Title: Proteins co-immunoprecipitated with PAK1 from primary rat oligodendrocyte cultures

PAK1 is a serine/threonine kinase that acts downstream of the Rho GTPases Rac1 and Cdc42 and regulates actin dynamics. In oligodendrocytes, actin disassembly is needed for myelin wrapping. Against the usual view of PAK1 as an active Rac/Cdc42 effector, this study found that PAK1 is held largely inactive in myelinating oligodendrocytes and that its loss of function enhances myelin wrapping, suggesting an endogenous inhibitor. PAK1 was immunoprecipitated with a specific antibody from lysates of primary rat oligodendrocyte cultures after four days in vitro and compared with immunoprecipitates made with control IgG.

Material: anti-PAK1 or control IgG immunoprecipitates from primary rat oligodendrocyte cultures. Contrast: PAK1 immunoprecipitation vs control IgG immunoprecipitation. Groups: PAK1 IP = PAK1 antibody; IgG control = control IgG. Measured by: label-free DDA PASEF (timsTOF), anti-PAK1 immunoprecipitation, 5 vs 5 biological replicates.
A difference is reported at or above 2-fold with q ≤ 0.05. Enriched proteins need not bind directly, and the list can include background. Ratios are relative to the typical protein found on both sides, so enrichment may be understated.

Of 173 proteins tested, 9 were enriched.

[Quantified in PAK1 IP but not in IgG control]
gene name	protein	replicates detected
Pak1	Serine/threonine-protein kinase PAK 1	5/5
Arhgef7	Rho guanine nucleotide exchange factor 7	5/5
Git1	ARF GTPase-activating protein GIT1	5/5
Appl2	DCC-interacting protein 13-beta	5/5
Git2	ARF GTPase-activating protein GIT2	5/5
Dclk2	Serine/threonine-protein kinase DCLK2	5/5
Bag2	BAG family molecular chaperone regulator 2	5/5
Eif3a	Eukaryotic translation initiation factor 3 subunit A	5/5
Eif3i	Eukaryotic translation initiation factor 3 subunit I	5/5

Alongside PAK1 itself, the Rac/Cdc42 exchange factor beta-PIX (Arhgef7) and the ARF GTPase-activating proteins GIT1 and GIT2 were recovered only with the PAK1 antibody, which is the well-known PAK–PIX–GIT signalling complex. Proteins such as translation initiation factor 3 subunits may be less specific binders, and primary glial cultures can contain some non-oligodendrocyte cells.